GDE1 Glycerophosphodiester phosphodiesterase 1, Homo sapiens (entries 1 to 156 of 313)

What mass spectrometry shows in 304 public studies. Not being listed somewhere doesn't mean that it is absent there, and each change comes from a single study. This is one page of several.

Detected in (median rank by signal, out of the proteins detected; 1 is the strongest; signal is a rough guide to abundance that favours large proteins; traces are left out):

blood — #810 of 3400 (1 study)
red blood cells — #370 of 550 (1 study)
infected red blood cells (Plasmodium falciparum with Homo sapiens) — #690 of 1900 (1 study)
CA1 region of hippocampus — #1200 of 5300 (1 study)
sperm — #1000 of 3300 (8 studies, middle half 730 to 1500)
valve interstitial cells — #2000 of 7600 (1 study)
bile duct — #1600 of 4600 (1 study)
MFM223 and MDA-MB-231 cells — #2000 of 6900 (1 study)
skeletal muscle — #1700 of 4900 (2 studies, 1400 to 2000)
prostate cancer organoids — #2100 of 7100 (1 study)
placenta barrier model — #2100 of 7000 (1 study)
hippocampus — #1700 of 4700 (2 studies, 1100 to 2400)
cultured adipocytes — #2000 of 6000 (1 study)
thoracic aorta — #2100 of 6800 (1 study)
hippocampal graft (Homo sapiens with Mus musculus) — #2300 of 7600 (1 study)
DAOY cells — #2300 of 7000 (1 study)
perirhinal cortex — #2000 of 4900 (1 study)
entorhinal cortex — #2000 of 4800 (1 study)
stratum corneum — #1800 of 3500 (1 study)
PL-21 cells — #2300 of 5700 (1 study)
iPSC-derived cardioids — #2100 of 4600 (1 study)
microglia — #2700 of 7200 (1 study)
patient-derived tumoroids — #2600 of 6600 (1 study)
differentiated neural progenitor cells — #2400 of 5900 (1 study)
pleura — #2400 of 5500 (1 study)
dentate gyrus — #2200 of 4900 (1 study)
astrocytes — #2400 of 5600 (1 study)
MRC-5 cells — #2500 of 5900 (1 study)
cardiac organoids — #1900 of 3400 (1 study)
skin — #1900 of 3200 (2 studies, 540 to 3200)
MRC-5 cells (Homo sapiens with Simian adenovirus Y25 with Severe acute respiratory syndrome coronavirus 2) — #2600 of 5900 (1 study)
KG-1a cells — #2600 of 6000 (1 study)
platelets — #2100 of 3800 (2 studies, 1900 to 2300)
cerebral cortex — #2600 of 5600 (3 studies, 1600 to 2700)
MOLM-13 cells — #2400 of 4800 (2 studies, 2000 to 2800)
monocyte-derived macrophages — #2600 of 5800 (5 studies, 2200 to 3600)
BT-20 cells — #3100 of 8100 (1 study)
muscle-tendon tissue — #1900 of 3000 (1 study)
proximal tubular epithelial cells — #2800 of 6400 (1 study)
HL-60 cells — #2400 of 4800 (2 studies, 2100 to 2800)
astrocytes (Homo sapiens with Severe acute respiratory syndrome coronavirus 2) — #2700 of 5600 (1 study)
occipital artery — #2300 of 4200 (1 study)
iPSC-derived dopaminergic neurons — #3400 of 8800 (1 study)
astrocytes (Homo sapiens with Human immunodeficiency virus 1 with Severe acute respiratory syndrome coronavirus 2) — #2700 of 5600 (1 study)
iPSC-derived neurons — #3200 of 7500 (2 studies, 2900 to 3500)
hESC-derived organoids — #3100 of 7200 (1 study)
intestinal organoid monolayers (Homo sapiens with microbial community) — #3000 of 6300 (1 study)
cervical squamous cell carcinoma cells — #3000 of 6300 (1 study)
dermal fibroblasts — #2900 of 5700 (2 studies, 2000 to 3700)
iPSC-derived microglia — #3100 of 6700 (2 studies, 2800 to 3400)
intermediate monocytes — #2500 of 4100 (1 study)
PEO1 cells — #3000 of 6300 (1 study)
induced neurons — #3400 of 7600 (3 studies, 2800 to 4200)
iPSC-derived cortical neurons — #2600 of 4600 (1 study)
left ventricle — #3000 of 6100 (2 studies, 2900 to 3200)
Calu-3 cells — #3300 of 7400 (1 study)
BT-549 cells — #3300 of 7000 (1 study)
adrenal gland — #3100 of 6300 (1 study)
T cells — #2800 of 5100 (1 study)
temporal artery — #2600 of 4200 (1 study)
LNCaP AI cells — #3300 of 6700 (1 study)
MEG-01 cells — #3400 of 7300 (2 studies, 3000 to 3800)
EOL-1 cells — #3100 of 5900 (1 study)
A549 cells (Homo sapiens with Influenza A virus) — #3700 of 8600 (1 study)
interventricular septum — #3000 of 5400 (1 study)
subcutaneous adipose tissue — #2600 of 3900 (1 study)
temporal cortex — #3000 of 5300 (1 study)
monocyte-derived mature dendritic cells (Homo sapiens with Human alphaherpesvirus 2) — #2600 of 3800 (1 study)
craniopharyngioma — #2500 of 3600 (1 study)
SKM-1 cells — #3200 of 6000 (1 study)
iPSC-derived astrocytes — #3400 of 6800 (3 studies, 1100 to 3900)
frontal cortex — #3100 of 5500 (2 studies, 1700 to 4400)
monocyte-derived mature dendritic cells (Homo sapiens with Human alphaherpesvirus 1) — #2600 of 3900 (1 study)
QBI-293 cells — #3500 of 7000 (1 study)
right atrium — #3000 of 5200 (1 study)
HAP1 cells — #3500 of 7100 (3 studies, 3100 to 5300)
SET-2 cells — #3200 of 5900 (1 study)
iPSC-derived astrocytes (Homo sapiens with JC polyomavirus) — #3700 of 7600 (1 study)
lung — #3900 of 8300 (2 studies, 3600 to 4300)
LGG275 astrocytoma cells — #3100 of 5300 (1 study)
Merkel cell carcinoma xenograft tumor (Homo sapiens with Mus musculus) — #4500 of 11000 (1 study)
limbal epithelial stem cells — #2800 of 4100 (1 study)
myocardium — #3400 of 6000 (1 study)
iPSC-derived midbrain dopaminergic neurons — #3600 of 6800 (2 studies, 3300 to 3900)
HEK293T cells (Homo sapiens with Severe acute respiratory syndrome coronavirus 2) — #3200 of 5200 (1 study)
midbrain organoids — #3500 of 6300 (1 study)
Calu-3 cells (Homo sapiens with Severe acute respiratory syndrome coronavirus 2) — #3800 of 7400 (2 studies, 3600 to 3900)
hepatic stellate cells — #3500 of 6400 (1 study)
brainstem — #2800 of 4000 (1 study)
1321N1 cells — #4600 of 11000 (1 study)
A549-ACE2 cells (Homo sapiens with Severe acute respiratory syndrome coronavirus 2) — #3300 of 5700 (1 study)
neurons — #3300 of 5800 (1 study)
prefrontal cortex — #4100 of 8500 (1 study)
KG-1 cells — #3400 of 6000 (1 study)
skin fibroblasts — #3800 of 7300 (2 studies, 2900 to 4700)
OV231 cells — #3800 of 7200 (1 study)
OCI-AML2 cells — #3500 of 6100 (1 study)
pancreatic duct-like organoids — #2900 of 4200 (1 study)
THP-1 cells — #3500 of 6100 (3 studies, 2300 to 3900)
neural stem cells — #4100 of 8400 (2 studies, 3300 to 4900)
PLB-985 cells — #3500 of 5900 (1 study)
iPSC-derived cardiomyocytes — #3600 of 6500 (3 studies, 2900 to 4000)
cortical organoids — #3300 of 5500 (2 studies, 3100 to 3600)
pericytes — #3600 of 6500 (1 study)
Ramos cells — #3700 of 6800 (1 study)
GP2d cells — #3700 of 6700 (1 study)
pericytes (Homo sapiens with Severe acute respiratory syndrome coronavirus 2) — #3700 of 6500 (1 study)
iPSC-derived macrophages — #3900 of 7200 (2 studies, 2700 to 5100)
iPSC-derived endothelial cells — #3700 of 6700 (1 study)
RS4;11 cells — #3500 of 5800 (1 study)
skin tumor — #3700 of 6500 (1 study)
MCF-7 cells — #4000 of 7600 (10 studies, middle half 3400 to 4600)
iPSC-derived retinal pigment epithelium — #4000 of 7600 (1 study)
jejunal enteroids — #3800 of 6700 (1 study)
cerebral organoids — #4100 of 7800 (1 study)
ARPE-19 cells — #4300 of 8300 (1 study)
glioma stem cells — #4300 of 8500 (2 studies)
synovial membrane — #3900 of 7000 (1 study)
A549 cells — #4100 of 7500 (11 studies, middle half 3800 to 4700)
pericytes (Homo sapiens with Human immunodeficiency virus 1 with Severe acute respiratory syndrome coronavirus 2) — #3800 of 6500 (1 study)
SD-1 cells — #3600 of 5700 (1 study)
pancreatic cancer cells — #3700 of 6300 (1 study)
HEK293 cells — #4200 of 7900 (12 studies, middle half 3600 to 5200)
Caco-2 cells — #4100 of 7400 (1 study)
PSN1 cells — #4500 of 8900 (1 study)
NB4 cells — #3700 of 6000 (1 study)
Caco-2 cells (Homo sapiens with Severe acute respiratory syndrome coronavirus 2) — #4100 of 7400 (1 study)
MDA-MB-468 cells — #5000 of 11000 (1 study)
pelvis — #3600 of 5400 (1 study)
MCF7 and T47D cells — #4200 of 7400 (1 study)
THP-1 macrophages — #3600 of 5500 (3 studies, 2900 to 3800)
HepG2 cells — #4300 of 7700 (9 studies, middle half 3700 to 4500)
double-positive cells — #3700 of 5800 (1 study)
blood neutrophils — #3500 of 5000 (1 study)
OECM-1 cells — #4000 of 6700 (1 study)
HEK293T cells — #4200 of 7300 (11 studies, middle half 3600 to 4600)
A549 cells (Homo sapiens with Human adenovirus C serotype 5) — #3700 of 5600 (1 study)
anterior lens capsule — #3600 of 5500 (1 study)
BE(2)-C cells — #4300 of 7400 (1 study)
embryonic stem cells — #4700 of 9200 (2 studies, 3500 to 6000)
colorectal tumor — #4400 of 8000 (2 studies, 3200 to 5600)
induced pluripotent stem cells — #4400 of 7800 (10 studies, middle half 4000 to 4700)
kidney — #4000 of 6400 (1 study)
left atrium — #3600 of 5300 (1 study)
RKO cells — #4200 of 7300 (1 study)
HUVEC — #4200 of 7300 (2 studies, 3700 to 4800)
MM.1S cells — #3700 of 5400 (1 study)
SH-SY5Y cells — #4900 of 9400 (5 studies, 3800 to 6400)
Mono-Mac-6 cells — #3900 of 6000 (1 study)
iPSC-derived neural cells — #4600 of 8300 (1 study)
A549-ACE2 cells (Homo sapiens with Severe acute respiratory syndrome-related coronavirus) — #3800 of 5700 (1 study)
T47D cells — #4200 of 6900 (1 study)
cardiac endothelial cells — #4600 of 8400 (1 study)
Kasumi-1 cells — #3900 of 5900 (1 study)
kidney endothelial cells — #4700 of 8500 (1 study)
enteroids — #4100 of 6300 (1 study)